Mak16 (Protein MAK16 homolog), Rattus norvegicus

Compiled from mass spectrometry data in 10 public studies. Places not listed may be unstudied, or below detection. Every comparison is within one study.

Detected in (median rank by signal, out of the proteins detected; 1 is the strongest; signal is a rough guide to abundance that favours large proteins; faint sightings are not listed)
heart primordium; no. 1900 of 7200 (1 study)
primitive heart tube; no. 2700 of 7100 (1 study)
INS-1 cells; no. 2800 of 5000 (1 study)
atrial cardiomyocytes; no. 2900 of 4400 (1 study)
bone marrow mesenchymal stromal cells; no. 4100 of 7300 (1 study)
INS-1E cells; no. 5100 of 10000 (1 study)

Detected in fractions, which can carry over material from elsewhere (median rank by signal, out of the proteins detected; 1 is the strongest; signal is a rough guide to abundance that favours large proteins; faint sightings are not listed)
INS-1E cells, nucleus; no. 1300 of 9300 (1 study)

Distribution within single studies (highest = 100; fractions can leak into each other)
fractions of INS-1E cells: nucleus 100, whole 9, membranes 4, cytoplasm 1

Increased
bile acid diet (1% w/w, 10 days) vs control diet — colonic epithelial cells isolated from male Wistar Munich rats — 1.4-fold (n=5)
24 h after oleic acid vs before treatment — lung tissue of rats — 1.7-fold (n=3)
Tbx18 transduction vs GFP transduction — neonatal rat ventricular myocytes in culture — 1.6-fold (n=5)
3D spheroid culture vs 2D monolayer culture — primary cells from DMBA-induced mammary tumours of female Wistar rats, expanded in culture — 2.3-fold (n=5)

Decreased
3 days of differentiation vs undifferentiated myoblasts — membrane-enriched fraction of rat L6 myoblast cell line differentiated into myotubes — 1.5-fold (n=3)
7-day myotubes vs undifferentiated myoblasts — membrane-enriched fraction of rat L6 myoblast cell line differentiated into myotubes — 1.5-fold (n=3)

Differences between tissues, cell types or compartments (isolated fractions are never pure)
cytoplasm vs total lysate — Rattus norvegicus INS-1E cells — 9.4-fold lower (n=3)
membrane fraction vs total lysate — Rattus norvegicus INS-1E cells — 2.8-fold lower (n=3)
nucleus vs total lysate — Rattus norvegicus INS-1E cells — 11-fold higher (n=3)